**Dock3 Dedicator of cyto-kinesis 3, Rattus norvegicus**

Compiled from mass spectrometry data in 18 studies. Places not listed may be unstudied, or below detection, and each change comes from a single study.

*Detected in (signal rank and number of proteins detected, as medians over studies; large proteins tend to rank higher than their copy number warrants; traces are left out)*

nucleus accumbens  no. 1400 of 5900 (2 studies, 1200 to 1600)
hippocampus  no. 1700 of 5600 (5 studies, 1500 to 3200)
frontal cortex  no. 1900 of 5800 (2 studies, 1300 to 2500)
medial amygdala  no. 1700 of 4500 (1 study)
medial prefrontal cortex  no. 1700 of 4500 (1 study)
cortical neurons  no. 2000 of 4700 (1 study)
spinal cord  no. 2500 of 6900 (2 studies, 2300 to 2700)
brain  no. 2500 of 6100 (2 studies, 2300 to 2700)
neocortex  no. 2000 of 3300 (1 study)
cerebral cortex  no. 2200 of 3900 (1 study)
neurointermediate lobe of pituitary  no. 4900 of 7000 (1 study)

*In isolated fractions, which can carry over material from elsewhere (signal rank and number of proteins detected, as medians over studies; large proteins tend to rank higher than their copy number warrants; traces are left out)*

frontal cortex, synaptosomes  no. 1300 of 6700 (1 study)
brain, synaptic vesicles  no. 940 of 3200 (1 study)